# EIF2A – Eukaryotic translation initiation factor 2A in Chlorocebus sabaeus [A0A0D9RGM4]

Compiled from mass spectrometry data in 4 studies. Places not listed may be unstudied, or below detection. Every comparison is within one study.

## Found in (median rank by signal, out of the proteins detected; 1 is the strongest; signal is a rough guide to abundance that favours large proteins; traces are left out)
COS-7 cells  #1200 of 7900 (1 study)
Vero E6 cells  #1700 of 6100 (1 study)
Vero E6 cells (Chlorocebus sabaeus with Severe acute respiratory syndrome coronavirus 2)  #2200 of 4400 (3 studies, 1700 to 2500)